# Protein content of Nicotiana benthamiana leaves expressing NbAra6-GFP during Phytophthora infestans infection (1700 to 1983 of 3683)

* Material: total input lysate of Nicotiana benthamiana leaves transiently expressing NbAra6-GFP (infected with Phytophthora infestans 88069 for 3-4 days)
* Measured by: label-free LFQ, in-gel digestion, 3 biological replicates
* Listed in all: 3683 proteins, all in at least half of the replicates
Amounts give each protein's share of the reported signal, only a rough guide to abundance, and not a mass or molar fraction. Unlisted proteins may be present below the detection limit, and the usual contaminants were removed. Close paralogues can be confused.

* NbD048748.1 T-complex protein 1 subunit theta-like isoform X1 (XP_016466632.1)  28 ppm
* NbD038408.1 succinate dehydrogenase subunit 5, mitochondrial-like (XP_016448102.1)  28 ppm
* NbD005141.1 uncharacterized protein LOC109230061 (XP_019251142.1)  28 ppm
* NbD002065.1 proteasome subunit beta type-6-like (XP_016482394.1)  28 ppm
* NbD037867.1 alpha-galactosidase (XP_018627558.1)  28 ppm
* NbE03058115.1 tryptophan synthase beta chain 1 (XP_019259000.1)  28 ppm
* NbD031137.1 eukaryotic translation initiation factor 3 subunit K (XP_019228490.1)  28 ppm
* NbD020629.1 DNA-damage-repair/toleration protein DRT102 (XP_019259795.1)  28 ppm
* NbD007133.1 aconitate hydratase, cytoplasmic (XP_016507965.1)  28 ppm
* NbD030566.1 stem-specific protein TSJT1 (XP_016506967.1)  28 ppm
* NbD040018.1 uncharacterized protein LOC107812854 (XP_016493513.1)  28 ppm, seen in 2 of 3
* NbD011145.1 protein yippee-like At4g27740 (XP_016437032.1)  28 ppm, seen in 2 of 3
* NbE03061223.1 monodehydroascorbate reductase 4, peroxisomal-like (XP_016500298.1)  28 ppm
* NbD031440.1 vesicle-fusing ATPase-like (XP_016498766.1)  28 ppm
* NbD025463.1 thioredoxin O2, mitochondrial-like (XP_016505882.1)  28 ppm
* NbD024229.1 4-coumarate--CoA ligase 1 (XP_016482929.1)  28 ppm
* NbD044168.1 protein translation factor SUI1 homolog (XP_019237049.1)  28 ppm
* NbD047042.1 putative endo-1,3(4)-beta-glucanase 2 (XP_009767364.1)  28 ppm
* NbD027908.1 cytochrome b-c1 complex subunit 9 (XP_019249426.1)  28 ppm
* NbD030308.1 kinesin-like protein KCA2 (XP_016474639.1)  27 ppm
* NbD023085.1 glycolipid transfer protein 1 (XP_019248289.1)  27 ppm
* NbD022689.1 probable protein phosphatase 2C 26 (XP_009784490.1)  27 ppm
* NbD002691.1 eukaryotic translation initiation factor 3 subunit H-like (XP_019266250.1)  27 ppm
* NbD014721.1 malate dehydrogenase, chloroplastic-like (XP_016468893.1)  27 ppm
* NbD019169.1 ABC transporter E family member 2 (XP_016501679.1)  27 ppm
* NbD010187.1 Partial, outer envelope pore protein 16-3, chloroplastic/mitochondrial-like (XP_016495157.1)  27 ppm
* NbD025243.1 uncharacterized protein OsI_027940 isoform X1 (XP_019247181.1)  27 ppm
* NbD033609.1 long chain acyl-CoA synthetase 9, chloroplastic (XP_019263050.1)  27 ppm
* NbD044315.1 Partial, pEARLI1-like lipid transfer protein 1 (XP_016464994.1)  27 ppm, seen in 2 of 3
* NbE03054169.1 uncharacterized protein LOC107789492 (XP_016466801.1)  27 ppm
* NbE05068689.1 aspartyl protease family protein 2-like (XP_019229845.1)  27 ppm
* NbE03059756.1  27 ppm
* NbD017602.1 stem-specific protein TSJT1-like (XP_009597194.1)  27 ppm
* NbD017120.1 uncharacterized protein LOC109208513 (XP_019227184.1)  27 ppm
* NbD020321.1 divinyl chlorophyllide a 8-vinyl-reductase, chloroplastic (XP_019243390.1)  27 ppm
* NbD028153.1 V-type proton ATPase catalytic subunit A-like (XP_019259481.1)  27 ppm
* NbE05063543.1 probable mitochondrial adenine nucleotide transporter BTL3 (XP_016473890.1)  27 ppm
* NbE03061483.1 epoxide hydrolase (ACE82565.1)  27 ppm
* NbD038147.1 pyruvate dehydrogenase E1 component subunit beta-1, mitochondrial (XP_016514814.1)  27 ppm
* NbD047355.1 omega-amidase,chloroplastic isoform X2 (XP_009759046.1)  27 ppm
* NbD013461.1 PGR5-like protein 1B, chloroplastic (XP_019225668.1)  27 ppm
* NbE03055127.1 asparagine--tRNA ligase, chloroplastic/mitochondrial-like (XP_016451300.1)  27 ppm
* NbD021131.1 small nuclear ribonucleoprotein SmD3b-like (XP_019246776.1)  26 ppm
* NbD046977.1 acetyl-CoA carboxylase beta subunit (plastid) (NP_054508.1)  26 ppm
* NbD036006.1 AP-2 complex subunit sigma (XP_019255738.1)  26 ppm
* NbD023069.1 probable polyribonucleotide nucleotidyltransferase 1, chloroplastic (XP_009759527.1)  26 ppm
* NbD040165.1 ACT domain-containing protein DS12, chloroplastic-like (XP_016488502.1)  26 ppm
* NbD040929.1 coatomer subunit beta-1 (XP_019250152.1)  26 ppm
* NbD034550.1 probable galactinol--sucrose galactosyltransferase 6 (XP_019230578.1)  26 ppm
* NbD025899.1 Partial, uncharacterized protein LOC109225538 (XP_019245787.1)  26 ppm
* NbD018789.1 carotene epsilon-monooxygenase, chloroplastic (XP_019259002.1)  26 ppm
* NbD044011.1 uncharacterized protein LOC109237846 (XP_019259779.1)  26 ppm
* NbD051263.1 probable methylenetetrahydrofolate reductase isoform X3 (XP_016515835.1)  26 ppm
* NbD035608.1 60S ribosomal protein L7a-2-like (XP_009771923.1)  26 ppm
* NbE03054765.1 phospholipase D beta 1-like (XP_016432912.1)  26 ppm
* NbD039230.1 thioredoxin M3, chloroplastic-like (XP_016458522.1)  26 ppm
* NbD008332.1 serine carboxypeptidase-like 33 isoform X1 (XP_016454852.1)  26 ppm
* NbD047160.1 ADP-ribosylation factor-like protein 8A (XP_016490012.1)  26 ppm
* NbD046136.1 dynamin-related protein 1E (XP_019260331.1)  26 ppm
* NbD038036.1 rubredoxin-like (XP_016452113.1)  26 ppm
* NbD027622.1 trafficking protein particle complex subunit 3-like (XP_016482489.1)  26 ppm
* NbD012999.1 lysine--tRNA ligase-like (XP_019252087.1)  26 ppm
* NbD045559.1 upstream activation factor subunit UAF30-like (XP_016471513.1)  26 ppm
* NbD022455.1 60S ribosomal protein L27 (XP_019253294.1)  26 ppm, seen in 2 of 3
* NbD037633.1 40S ribosomal protein S11 (XP_019254927.1)  26 ppm
* NbD045638.1 sm-like protein LSM5 (XP_019240796.1)  26 ppm, seen in 2 of 3
* NbD020628.1 phototropin-2-like (XP_016471108.1)  26 ppm
* NbD041253.1 expansin-like A2 (XP_019244104.1)  26 ppm
* NbD052338.1 uncharacterized protein At2g27730, mitochondrial-like (XP_019227332.1)  26 ppm
* NbD038679.1 serine hydroxymethyltransferase, mitochondrial-like (XP_016482430.1)  26 ppm
* NbD022637.1 uncharacterized protein LOC104213506 (XP_009761330.1)  26 ppm
* NbD051544.1 pyridoxal kinase (XP_009802818.1)  26 ppm
* NbD012346.1 40S ribosomal protein S11 (XP_016461708.1)  26 ppm
* NbD009676.1 protein DJ-1 homolog D (XP_019247468.1)  26 ppm
* NbD025161.1 5-methyltetrahydropteroyltriglutamate--homocysteine methyltransferase (XP_009791487.1)  26 ppm
* NbD043376.1 NADH dehydrogenase [ubiquinone] 1 alpha subcomplex subunit 1 (XP_019235169.1)  26 ppm, seen in 2 of 3
* NbD035474.1 60S ribosomal protein L10a-1-like (XP_019231991.1)  26 ppm
* NbD047105.1 kirola-like (XP_016507761.1)  26 ppm
* NbE03057238.1 uncharacterized protein LOC107794167 (XP_016472117.1)  26 ppm
* NbD009734.1 putative gamma-glutamylcyclotransferase At3g02910 (XP_016435824.1)  26 ppm
* NbD004416.1 peptidyl-prolyl cis-trans isomerase CYP19-3-like (XP_009623610.1)  26 ppm
* NbE03056936.1 alpha-1,4-glucan-protein synthase  26 ppm
* NbD009657.1 uncharacterized protein LOC104092313 (XP_009596178.1)  26 ppm
* NbD036112.1 ATPase ASNA1 homolog (XP_019246191.1)  26 ppm
* NbD010382.1 phytoene desaturase (ABY25272.1)  26 ppm
* NbE03056096.1 T-complex protein 1 subunit beta (XP_019236458.1)  26 ppm
* NbD007725.1 60S ribosomal protein L14-2 (XP_019248291.1)  26 ppm
* NbD043027.1 NAD(P)H-quinone oxidoreductase subunit M, chloroplastic-like (XP_016511660.1)  26 ppm
* NbD022036.1 26S proteasome non-ATPase regulatory subunit 6 homolog (XP_019255747.1)  26 ppm
* NbD015726.1 uncharacterized protein At5g48480-like (XP_009758474.1)  25 ppm
* NbD015114.1 rhodanese-like domain-containing protein 4, chloroplastic (XP_019243697.1)  25 ppm
* NbE44069748.1 glycine-rich protein 2-like (XP_009798837.1)  25 ppm
* NbD033238.1 UDP-glycosyltransferase 74F2-like (XP_019227499.1)  25 ppm
* NbD036026.1 acetyl-coenzyme A carboxylase carboxyl transferase subunit alpha, chloroplastic (XP_009762279.1)  25 ppm
* NbD037950.1 uncharacterized protein LOC107777315 (XP_016452792.1)  25 ppm
* NbD041143.1 multiprotein-bridging factor 1b-like (XP_019249483.1)  25 ppm
* NbE03060052.1 phosphoserine aminotransferase 2, chloroplastic-like (XP_009792779.1)  25 ppm
* NbD052166.1 actin-depolymerizing factor 1 (XP_019250542.1)  25 ppm
* NbD037094.1 30S ribosomal protein S5, chloroplastic (XP_016507755.1)  25 ppm
* NbD012404.1 eukaryotic translation initiation factor 3 subunit E (XP_016480123.1)  25 ppm
* NbE03057272.1 heterodimeric geranylgeranyl pyrophosphate synthase small subunit, chloroplastic-like (XP_019250808.1)  25 ppm
* NbD019673.1 methylcrotonoyl-CoA carboxylase beta chain, mitochondrial isoform X1 (XP_018621894.1)  25 ppm
* NbD019191.1 ribonuclease P protein subunit p25-like protein (XP_009770792.1)  25 ppm
* NbD050457.1 dihydrolipoyllysine-residue acetyltransferase component 5 of pyruvate dehydrogenase complex, chloroplastic (XP_019264797.1)  25 ppm
* NbD014619.1 xylose isomerase-like (XP_016435649.1)  25 ppm
* NbE05065867.1 protein GrpE (XP_016440415.1)  25 ppm
* NbD034376.1 Partial, uncharacterized protein LOC104091364 (XP_009594988.1)  25 ppm
* NbD035699.1 50S ribosomal protein 5, chloroplastic (XP_009606723.1)  25 ppm
* NbD006474.1 leucine--tRNA ligase, cytoplasmic-like (XP_016484910.1)  25 ppm
* NbD051661.1 60S ribosomal protein L17-1-like isoform X1 (XP_016515742.1)  25 ppm
* NbE44070825.1 uncharacterized protein LOC107771985 (XP_016446943.1)  25 ppm, seen in 2 of 3
* NbD050983.1 uncharacterized protein LOC107787440 (XP_016464497.1)  25 ppm
* NbD030759.1 probable inactive shikimate kinase like 2, chloroplastic (XP_019259378.1)  25 ppm
* NbD029220.1 40S ribosomal protein S26-3-like (XP_019236487.1)  25 ppm
* NbE03057867.1 uncharacterized protein LOC104211372 (XP_009758716.1)  25 ppm
* NbD036111.1 calreticulin-3-like (XP_016452363.1)  25 ppm
* NbE03057757.1 proline--tRNA ligase, cytoplasmic-like (XP_016508213.1)  25 ppm
* NbD027963.1 importin subunit beta-1-like (XP_009784181.1)  25 ppm
* NbD011841.1 chloroplast envelope protein 1 (ACV87735.1)  25 ppm
* NbD025155.1 NADH--cytochrome b5 reductase 1-like isoform X1 (XP_016474791.1)  25 ppm
* NbD017355.1 glucose-6-phosphate dehydrogenase (BAK22407.1)  25 ppm
* NbD041248.1 mitochondrial import receptor subunit TOM7-1 (XP_019261090.1)  25 ppm, seen in 2 of 3
* NbE05068418.1 21 kDa protein (XP_018629093.1)  25 ppm
* NbD015309.1 cytokinin riboside 5-monophosphate phosphoribohydrolase LOG8 (XP_019267716.1)  25 ppm
* NbD026321.1 soluble inorganic pyrophosphatase PPA1-like (XP_019237699.1)  25 ppm
* NbD006520.1 uncharacterized protein LOC107819040 (XP_016500603.1)  25 ppm
* NbD029678.1 xyloglucan endotransglucosylase/hydrolase protein 31-like (XP_019232369.1)  25 ppm
* NbD014754.1 mitochondrial-processing peptidase subunit alpha (XP_019238618.1)  25 ppm
* NbD021722.1 costars family protein (XP_019241661.1)  24 ppm
* NbD046865.1 transcription factor Pur-alpha 1-like isoform X2 (XP_016459528.1)  24 ppm
* NbD048856.1 UTP--glucose-1-phosphate uridylyltransferase (XP_019236048.1)  24 ppm
* NbE03055201.1 NHP2-like protein 1 (XP_019225438.1)  24 ppm
* NbD025909.1 leucine aminopeptidase 2, chloroplastic (XP_019246753.1)  24 ppm
* NbD051716.1 diacylglycerol kinase 7-like isoform X1 (XP_009770868.1)  24 ppm
* NbD025229.1 peptide deformylase 1A, chloroplastic (XP_009769212.1)  24 ppm
* NbD047258.1 guanine deaminase-like (XP_016452112.1)  24 ppm
* NbD036968.1 ABC transporter C family member 2-like (XP_009629581.1)  24 ppm
* NbD001607.1 tubulin alpha-3 chain (XP_009766182.1)  24 ppm
* NbD036238.1 protein IN2-1 homolog B-like isoform X1 (XP_019232688.1)  24 ppm
* NbD022932.1 glutathione reductase, chloroplastic-like isoform X1 (XP_016452568.1)  24 ppm
* NbD018131.1 basic endochitinase (XP_019230966.1)  24 ppm
* NbD008781.1 RNA-binding protein 2-like (XP_016502203.1)  24 ppm
* NbD010029.1 ADP-ribosylation factor 1-like (XP_019257473.1)  24 ppm
* NbD046994.1 probable indole-3-acetic acid-amido synthetase GH3.1 (XP_019255934.1)  24 ppm
* NbD046389.1 gamma-soluble NSF attachment protein (XP_019259025.1)  24 ppm
* NbE03055683.1 ubiquitin carboxyl-terminal hydrolase 12-like isoform X1 (XP_016507900.1)  24 ppm
* NbD034490.1 2,3-bisphosphoglycerate-independent phosphoglycerate mutase-like (XP_016514948.1)  24 ppm
* NbD013445.1 protease Do-like 8, chloroplastic (XP_016432770.1)  24 ppm
* NbD033167.1 probable glutathione S-transferase (XP_016497542.1)  24 ppm
* NbD051368.1 pleckstrin homology domain-containing protein 1-like (XP_016464492.1)  24 ppm
* NbD038933.1 60S acidic ribosomal protein P1-like (XP_009773055.1)  24 ppm
* NbD038438.1 ras-related protein Rab7-like (XP_019244093.1)  24 ppm
* NbD027025.1 mitochondrial adenine nucleotide transporter ADNT1-like (XP_009617594.1)  24 ppm
* NbD049569.1 uncharacterized protein LOC104218533 isoform X1 (XP_009767360.1)  24 ppm
* NbD005276.1 heterogeneous nuclear ribonucleoprotein 1-like (XP_016434506.1)  24 ppm
* NbD037995.1 amidase 1 isoform X1 (XP_019235688.1)  24 ppm
* NbD034864.1 cytochrome b5-like (XP_016435152.1)  24 ppm
* NbD004677.1 60S ribosomal protein L4-like (XP_009769094.1)  24 ppm
* NbD040199.1 uncharacterized protein LOC104106566 isoform X1 (XP_009613430.1)  24 ppm
* NbD052713.1 peroxisomal membrane protein 11D-like (XP_016448419.1)  24 ppm
* NbD030476.1 probable solanesyl-diphosphate synthase 3, chloroplastic (XP_016440145.1)  24 ppm
* NbD043923.1 cysteine desulfurase 1, chloroplastic-like (XP_016470902.1)  24 ppm
* NbD024077.1 mevalonate 5-disphosphate decarboxylase (BAR94036.1)  24 ppm
* NbD022359.1 uncharacterized protein LOC109209881 (XP_019228784.1)  24 ppm, seen in 2 of 3
* NbD040693.1 Partial, uncharacterized protein LOC104210613 (XP_009757862.1)  23 ppm
* NbD029781.1  23 ppm
* NbD008925.1 peptidyl-prolyl cis-trans isomerase CYP38, chloroplastic (XP_019225382.1)  23 ppm
* NbD037488.1 alpha-L-arabinofuranosidase 1-like isoform X3 (XP_016465548.1)  23 ppm
* NbD031234.1 putative phosphatidylglycerol/phosphatidylinositol transfer protein DDB_G0282179 (XP_016477330.1)  23 ppm
* NbD003835.1 uncharacterized protein LOC109223837 (XP_019243830.1)  23 ppm
* NbE05068548.1 uncharacterized protein LOC104105385 (XP_009611969.1)  23 ppm, seen in 2 of 3
* NbD051882.1 trifunctional UDP-glucose 4,6-dehydratase/UDP-4-keto-6-deoxy-D-glucose 3,5-epimerase/UDP-4-keto-L-rhamnose-reductase RHM1-like (XP_016490924.1)  23 ppm
* NbD016132.1 thylakoid lumenal 16.5 kDa protein, chloroplastic (XP_009758338.1)  23 ppm, seen in 2 of 3
* NbE05066323.1 cathepsin B (ABF47216.1)  23 ppm
* NbD039198.1 protein transport protein Sec61 subunit alpha-like (XP_019252391.1)  23 ppm
* NbE03060232.1 stromal 70 kDa heat shock-related protein, chloroplastic (XP_016498345.1)  23 ppm
* NbD047541.1 copper chaperone for superoxide dismutase, chloroplastic/cytosolic-like isoform X1 (XP_016479202.1)  23 ppm
* NbE05066037.1 NADH dehydrogenase [ubiquinone] flavoprotein 1, mitochondrial-like isoform X1 (XP_018630469.1)  23 ppm
* NbD008484.1 cytochrome b561 and DOMON domain-containing protein At5g47530-like (XP_016495083.1)  23 ppm
* NbE03056558.1 copper-transporting ATPase PAA1, chloroplastic isoform X1 (XP_009792008.1)  23 ppm
* NbD038998.1 AAA-ATPase At3g28580-like (XP_019247198.1)  23 ppm
* NbD051328.1 novel plant SNARE 13-like (XP_016477842.1)  23 ppm
* NbD030440.1 ATP synthase subunit d, mitochondrial-like (XP_016435733.1)  23 ppm
* NbD041835.1 fasciclin-like arabinogalactan protein 9 (XP_019249441.1)  23 ppm
* NbD048090.1 pathogenesis-related protein PR-4B isoform X2 (XP_016440551.1)  23 ppm
* NbE03062283.1 probable glutathione peroxidase 8 (XP_016474266.1)  23 ppm
* NbD015356.1 cysteine proteinase inhibitor 1-like (XP_016506020.1)  23 ppm
* NbD019226.1 eukaryotic translation initiation factor-like isoform X1 (XP_016452996.1)  23 ppm
* NbD005364.1 sec-independent protein translocase protein TATB, chloroplastic-like isoform X1 (XP_016474453.1)  23 ppm
* NbD027109.1 caffeoyl-CoA O-methyltransferase 4 (XP_016462250.1)  23 ppm
* NbD009884.1 acid phosphatase 1-like (XP_016460231.1)  23 ppm
* NbD041489.1 polyphenol oxidase (AEO00529.1)  23 ppm
* NbD004045.1 acyl carrier protein 3, mitochondrial-like isoform X1 (XP_016453481.1)  23 ppm
* NbD049770.1 probable ribosome-binding factor A, chloroplastic (XP_016440618.1)  23 ppm
* NbD032435.1 glyceraldehyde-3-phosphate dehydrogenase B, chloroplastic-like (XP_016441750.1)  23 ppm
* NbD021738.1 protein ECERIFERUM 26-like (XP_016505026.1)  23 ppm
* NbD013967.1 T-complex protein 1 subunit gamma (XP_016449741.1)  23 ppm
* NbD007729.1 succinyl-CoA ligase  23 ppm
* NbD017820.1 14-3-3-like protein (XP_019253492.1)  23 ppm
* NbD042146.1 probable 6-phosphogluconolactonase 4, chloroplastic isoform X1 (XP_018623047.1)  23 ppm
* NbE05067559.1 puromycin-sensitive aminopeptidase isoform X1 (XP_019241391.1)  23 ppm
* NbD052496.1 Partial, expansin-A1-like (XP_009593802.2)  23 ppm, seen in 2 of 3
* NbD040046.1 dnaJ homolog 1, mitochondrial-like (XP_009783909.1)  23 ppm
* NbD021715.1 ras-related protein RABF2a (XP_019237282.1)  23 ppm
* NbD009682.1 uncharacterized protein LOC107805060 isoform X1 (XP_016484524.1)  23 ppm
* NbD030517.1 glutamyl-tRNA(Gln) amidotransferase subunit A, chloroplastic/mitochondrial (XP_019235335.1)  23 ppm
* NbE05062938.1 cytochrome b-c1 complex subunit 6 (XP_019261209.1)  23 ppm, seen in 2 of 3
* NbD030431.1 rhodanese-like/PpiC domain-containing protein 12, chloroplastic (XP_016470884.1)  23 ppm
* NbD042410.1 60S ribosomal protein L17-2-like (XP_019239646.1)  23 ppm
* NbE05063359.1 uncharacterized protein LOC104235495 (XP_009787585.1)  22 ppm
* NbD009401.1 NADH dehydrogenase [ubiquinone] 1 beta subcomplex subunit 2-like (XP_019236298.1)  22 ppm
* NbD020579.1 heterogeneous nuclear ribonucleoprotein 1-like (XP_019257519.1)  22 ppm
* NbD045070.1 eukaryotic translation initiation factor 3 subunit L-like (XP_016448683.1)  22 ppm
* NbD045568.1 PRA1 family protein B1-like (XP_016455316.1)  22 ppm
* NbD029355.1 uncharacterized protein LOC107803223 (XP_016482347.1)  22 ppm
* NbD035949.1 protein TIC 62, chloroplastic isoform X1 (XP_019254881.1)  22 ppm
* NbD001764.1 gamma-glutamyl hydrolase 2-like (XP_009630845.1)  22 ppm
* NbE05065370.1 heat shock cognate protein 80 (XP_016494369.1)  22 ppm
* NbE44069505.1 60S ribosomal protein L44 (XP_019265834.1)  22 ppm
* NbD003912.1 chorismate synthase 1, chloroplastic (XP_016444412.1)  22 ppm
* NbD031824.1 photosystem I chlorophyll a/b-binding protein 6, chloroplastic (XP_019246931.1)  22 ppm
* NbD015375.1 malate dehydrogenase, glyoxysomal (XP_016475886.1)  22 ppm
* NbD052515.1 adenosine kinase 2 (XP_016514644.1)  22 ppm
* NbD025345.1 hydroxyacylglutathione hydrolase cytoplasmic (XP_009781128.1)  22 ppm
* NbD018316.1 glycerol-3-phosphate acyltransferase, chloroplastic isoform X1 (XP_009608187.1)  22 ppm
* NbD047811.1 uncharacterized protein LOC109218600 (XP_019238525.1)  22 ppm
* NbD038229.1 probable plastid-lipid-associated protein 7, chloroplastic isoform X1 (XP_016474142.1)  22 ppm
* NbD023533.1 uncharacterized protein LOC104114934 (XP_009623785.1)  22 ppm
* NbD018225.1 omega-amidase,chloroplastic-like isoform X1 (XP_009796352.1)  22 ppm
* NbE03058850.1 ribose-phosphate pyrophosphokinase 4 (XP_016438919.1)  22 ppm
* NbD021416.1 glyceraldehyde-3-phosphate dehydrogenase, cytosolic-like (XP_019266503.1)  22 ppm
* NbD000247.1 pheophytinase, chloroplastic (XP_018631130.1)  22 ppm
* NbD048992.1 universal stress protein PHOS34-like (XP_019238982.1)  22 ppm
* NbD025242.1 translocase of chloroplast 159, chloroplastic isoform X1 (XP_009781898.1)  22 ppm
* NbD048289.1 beta-fructofuranosidase, insoluble isoenzyme 1-like (XP_016511977.1)  22 ppm
* NbD045078.1 uncharacterized protein LOC107790078 (XP_016467463.1)  22 ppm
* NbD044523.1 vacuolar protein sorting-associated protein 2 homolog 1-like (XP_016515260.1)  22 ppm
* NbD035294.1 bifunctional aspartate aminotransferase and glutamate/aspartate-prephenate aminotransferase (XP_009776150.1)  22 ppm
* NbD031377.1 divinyl chlorophyllide a 8-vinyl-reductase, chloroplastic-like (XP_016472492.1)  22 ppm
* NbD051726.1 glucose-6-phosphate dehydrogenase (BAK22408.1)  22 ppm
* NbD052659.1 14 kDa proline-rich protein DC2.15-like (XP_016483179.1)  22 ppm, seen in 2 of 3
* NbD036377.1 protein-ribulosamine 3-kinase, chloroplastic isoform X4 (XP_016480497.1)  22 ppm
* NbD039123.1 peroxisomal and mitochondrial division factor 2-like (XP_009597027.1)  22 ppm
* NbD029434.1 hydroxyphenylpyruvate reductase-like (XP_019244102.1)  22 ppm
* NbD027728.1 ketol-acid reductoisomerase, chloroplastic-like (XP_016502402.1)  22 ppm
* NbD009386.1 uncharacterized protein At4g28440 (XP_019257112.1)  21 ppm
* NbD048170.1 ALY protein (CAG26902.1)  21 ppm
* NbE05066676.1 alpha-glucan water dikinase, chloroplastic isoform X1 (XP_009775338.1)  21 ppm
* NbD041618.1 GDSL esterase/lipase At1g29670 isoform X1 (XP_009769554.1)  21 ppm
* NbE03061171.1 polyphenol oxidase, chloroplastic-like (XP_016490775.1)  21 ppm
* NbD002142.1 protein transport protein SEC31 homolog B isoform X1 (XP_019229903.1)  21 ppm
* NbD005488.1 uncharacterized protein LOC107832338 (XP_016515650.1)  21 ppm
* NbD020342.1 40S ribosomal protein S8 (XP_016502421.1)  21 ppm
* NbD051021.1 6-phosphogluconate dehydrogenase, decarboxylating 2, chloroplastic (XP_016452492.1)  21 ppm
* NbD039121.1 cytochrome P450 81F3-like (XP_016503274.1)  21 ppm
* NbD047261.1 uncharacterized protein LOC109237854 (XP_019259790.1)  21 ppm
* NbD021087.1 40S ribosomal protein S4-like (XP_019261033.1)  21 ppm
* NbD040480.1 glutamyl-tRNA reductase-binding protein, chloroplastic isoform X1 (XP_019229890.1)  21 ppm
* NbD029795.1 BURP domain-containing protein 5-like (XP_016456323.1)  21 ppm
* NbD026974.1 Partial, phosphoribosylglycinamide formyltransferase, chloroplastic (XP_009617382.1)  21 ppm
* NbD024872.1 threonine--tRNA ligase, chloroplastic/mitochondrial 2 (XP_019243527.1)  21 ppm
* NbE05067334.1 uncharacterized protein LOC104222403 (XP_009771938.1)  21 ppm, seen in 2 of 3
* NbD022250.1 galactokinase (XP_019226538.1)  21 ppm
* NbD041888.1 26S proteasome non-ATPase regulatory subunit 8 homolog A-like (XP_009629167.1)  21 ppm
* NbD052720.1 probable quinone oxidoreductase isoform X1 (XP_009612755.1)  21 ppm
* NbD041529.1 26S proteasome non-ATPase regulatory subunit 11 homolog (XP_016485024.1)  21 ppm
* NbD030552.1 BURP domain protein RD22-like isoform X2 (XP_009628254.1)  21 ppm
* NbE44070876.1 peroxidase 12-like (XP_019243126.1)  21 ppm
* NbD019642.1 31 kDa ribonucleoprotein, chloroplastic (XP_016444405.1)  21 ppm
* NbD040343.1 protein MITOFERRINLIKE 1, chloroplastic-like (XP_016441497.1)  21 ppm
* NbD030434.1 signal recognition particle 9 kDa protein (XP_016470882.1)  21 ppm
* NbE03061862.1 translocase of chloroplast 34-like (XP_016485793.1)  21 ppm, seen in 2 of 3
* NbD042178.1 peroxisomal (S)-2-hydroxy-acid oxidase (XP_019251654.1)  21 ppm
* NbD052108.1 plastidial pyruvate kinase 2-like (XP_016459341.1)  21 ppm
* NbD035861.1 T-complex protein 1 subunit eta (XP_016479946.1)  21 ppm
* NbD012443.1 Partial, 60S ribosomal protein L7-2-like (XP_019232811.1)  21 ppm
* NbD007319.1 malate dehydrogenase, cytoplasmic-like isoform X1 (XP_016498582.1)  21 ppm
* NbD036189.1 protein transport protein SEC13 homolog B (XP_016453467.1)  21 ppm
* NbD021627.1 pyrophosphate--fructose 6-phosphate 1-phosphotransferase subunit beta (XP_019263751.1)  21 ppm
* NbD022604.1 uncharacterized protein LOC104245598 (XP_009799518.1)  21 ppm
* NbD012482.1 adenosylhomocysteinase-like (XP_016434848.1)  21 ppm
* NbD020521.1 probable protein phosphatase 2C 11 isoform X1 (XP_016468868.1)  21 ppm
* NbD030716.1 protein CREG1 isoform X1 (XP_019225277.1)  21 ppm
* NbD048276.1 trafficking protein particle complex subunit 2 (XP_019248131.1)  21 ppm